# A0A0K8RNI3 – putative mitochondrial volatge dependent anion-selective channel ixodes ricinus, Ixodes ricinus

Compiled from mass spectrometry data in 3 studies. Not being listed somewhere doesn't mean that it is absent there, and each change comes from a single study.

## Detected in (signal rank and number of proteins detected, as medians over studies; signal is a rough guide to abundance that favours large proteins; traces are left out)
  midgut: #240 of 800 (3 studies, 110 to 280)

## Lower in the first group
  4 days after detachment vs unfed [midgut of adult female Ixodes ricinus ticks]: 3.3x (n=3)
  6 days after detachment vs unfed [midgut of adult female Ixodes ricinus ticks]: 2.9x (n=3)
  11 days after detachment vs unfed [midgut of adult female Ixodes ricinus ticks]: 1.8x (n=3)